Uncharacterized protein (ARF3) in Canis lupus [A0A5F4CUV9]

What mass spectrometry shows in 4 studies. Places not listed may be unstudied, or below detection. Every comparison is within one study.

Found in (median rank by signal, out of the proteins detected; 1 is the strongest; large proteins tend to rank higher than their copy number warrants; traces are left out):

mammary tumor  no. 210 of 2000 (1 study)
SI-6 cells (Canis lupus familiaris with Influenza A virus)  no. 230 of 1300 (1 study)
MDCK cells (Canis lupus familiaris with Influenza A virus)  no. 240 of 1300 (1 study)
cerebrospinal fluid  no. 680 of 1000 (1 study)

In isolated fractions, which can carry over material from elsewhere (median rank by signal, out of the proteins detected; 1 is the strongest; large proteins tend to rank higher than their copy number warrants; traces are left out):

ileum, mucus  no. 120 of 3100 (1 study)
distal colon, mucus  no. 140 of 3600 (1 study)
proximal colon, mucus  no. 130 of 3200 (1 study)
cecum, mucus  no. 120 of 2700 (1 study)
jejunum, mucus  no. 170 of 3500 (1 study)
duodenum, mucus  no. 170 of 3300 (1 study)
cerebrospinal fluid, extracellular vesicles  no. 180 of 1300 (1 study)
cerebrospinal fluid, SEC fraction 4  no. 240 of 1100 (1 study)

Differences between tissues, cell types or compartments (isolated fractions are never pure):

SEC fraction 3 (EV-enriched) vs intact CSF [pooled cerebrospinal fluid from dogs]: 100x higher (n=3)
SEC fraction 3 vs SEC fraction 5 [pooled cerebrospinal fluid from dogs]: 6.7x higher (n=3)